POVPC

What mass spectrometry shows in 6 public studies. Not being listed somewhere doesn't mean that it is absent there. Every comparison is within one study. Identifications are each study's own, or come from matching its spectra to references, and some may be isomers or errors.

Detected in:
  blood plasma (Homo sapiens)  3 studies
  blood (Homo sapiens)  1 study
  lung airways (Mus musculus)  1 study
  blood plasma (Mus musculus)  1 study

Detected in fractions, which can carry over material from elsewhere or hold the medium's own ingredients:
  skeletal muscle, mitochondria (Mus musculus)  1 study